== UBC18 Probable ubiquitin-conjugating enzyme E2 18 in Arabidopsis thaliana ==

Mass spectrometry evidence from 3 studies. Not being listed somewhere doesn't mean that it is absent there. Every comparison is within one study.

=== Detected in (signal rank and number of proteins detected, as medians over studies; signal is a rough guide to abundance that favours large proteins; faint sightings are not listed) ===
- seedling [#2500 of 4800 (2 studies, 1800 to 3300)]
- whole plant [#6900 of 10000 (1 study)]

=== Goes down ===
- seedlings of Arabidopsis thaliana Col-0 | 150 mM NaCl for 2 days vs untreated, in Col-0 | 2.4-fold (n=3)